**LPC 0:0_20:1**

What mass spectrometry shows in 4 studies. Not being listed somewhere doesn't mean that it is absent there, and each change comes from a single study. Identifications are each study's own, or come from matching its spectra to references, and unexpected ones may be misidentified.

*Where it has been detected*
- U2OS cells (Homo sapiens): 1 study
- blood plasma (Homo sapiens): 1 study
- blood plasma (Mus musculus): 1 study

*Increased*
- human feces; colorectal cancer vs healthy controls: 2.8× (n=30)